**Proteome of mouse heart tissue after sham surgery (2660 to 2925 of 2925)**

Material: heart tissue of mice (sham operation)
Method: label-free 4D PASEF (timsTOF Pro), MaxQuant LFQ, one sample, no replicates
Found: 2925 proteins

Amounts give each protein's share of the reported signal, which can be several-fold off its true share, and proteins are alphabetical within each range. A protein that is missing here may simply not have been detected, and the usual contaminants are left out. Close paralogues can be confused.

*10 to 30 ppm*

Aak1
Aig1
Ap3m1
Apbb1
Armc6
Armt1
Art4
Asb2
Cars1
Cdc42ep1
Cdc5l
Cyp2b10
D3Ertd751e
Daam1
Efl1
Eif2b1
Enpp4/Enpp7
Fam98b
Fnta
Gmppb
Golga2
Hip1
Hsd17b7
Kcnj5
Klc1
Lamtor4
Map1s
Mto1
Myo1c
Naa25
Nasp
Nub1
Nudt4
Nudt5
Numa1
Obsl1
Osbpl9
Osgep
Pde1c
Pip4p2
Plaat3
Pm20d1
Prkra
Prpsap2
Psmg1
Ptbp3
Ptgs1
Ptpn1
Rap2c
Rcn1
Rock1
S1pr1
Scn5a
Serpinf1
Sf1
Spart
Sun1
Trmt112
Ttc7b
Uba6
Znf22

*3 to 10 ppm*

Abraxas2
Adpgk
Afg3l1
Agpat1
Agpat5
Agt
Aktip
Alpk3
Angel2
Ankfy1
Ankh
Ano10
Antkmt
Aplp2
Appl2
Arhgef7
Arvcf
Bag1
Bcas2
Borcs5
Bst2
Carm1
Cert1
Chd4
Chmp3
Ciao1
Ciao3
Cirbp
Clasp2
Cmas
Cnot1
Cnp
Cnst
Cog7
Commd5
Cox11
Cpm
Crot
Cryzl1
Ctdsp1/Ctdspl
Ctsf
Cyp4b1
Dcaf11
Ddc
Ddo
Ddx39a
Ddx46
Dennd4c
Dock9
Dpp9
Dpy30
Dtd2
Eif2b4
Eif2d
Emp2
Enpp3
Epb41l3
Ephb4/Ephb3/Epha2/…
Ergic1
Exoc2
Exog
Fdps
Filip1
Fntb
Fry
Gab1
Galk2
Gapvd1
Gfus
Gga1
Git1
Glb1
Glyr1
Golga5
Gripap1
Gucy2d
Gvin1
Hdac6
Htatsf1
Ifi211/Ifi204/Ifi205a
Ifi35
Igfbp7
Itgav
Itih3
Itsn1
Jam2
Jph1
Kcnj3
Khk
Kif13a
Klc2
Letmd1
Lims2
Lpgat1
Manba
Map1b
Mark2/Mark4/Mark3/…
Mia2
Mia3
Mms19
Mospd1
Mtor
Myof
Nedd1
Neurl2
Nfkb1
Nhp2
Nsun2
Nup62
Ociad2
Ogfr
Optn
Osbpl2
Pacs1
Parp1
Parp3
Pde6d
Pds5a
Pex16
Pgs1
Pik3r1
Pip4k2a
Pkn1
Plcg1
Plod3
Plpp1
Pofut2
Ppp2r2d
Prkag2
Prpf3
Prpf6
Prph
Prune2
Psap
Psme3
Ptp4a3
Ptrhd1
Q0VG49 (Uncharacterized protein C15orf61 homolog)
Rab3gap1
Rabgap1l
Ralgapb
Ranbp2
Rcc1
Relch
Retsat
Rimoc1
Rmdn2
Rnaset2b/Rnaset2a
Rpa2
Rptor
Rufy1
Scly
Sel1l
Sephs2
Septin4
Sf3b6
Slc27a4
Slc44a1
Slc9a1
Smarcd3/Smarcd1/Smarcd2
Smarce1
Smpd1
Smpdl3a
Sntb1
Snx9
Srp68
Srrm1
Srrm2
Srrt
Stk38l
Stradb
Stx4
Sult1a1
Supt5h
Them6
Thnsl2
Tial1
Tjp2
Tm9sf4
Tnks1bp1
Tpmt
Trabd
Trappc12
Trip12
Txndc9
Txnip
Txnrd3
Uap1l1
Ube2g2
Ubr2
Usp19
Usp28
Usp7
Vps13a
Vps16
Vps35l
Wdr26
Wnk1
Xrn2
Zbtb20
Znf207

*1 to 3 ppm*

Abcc4
Ntn1
Trappc9
Ulk3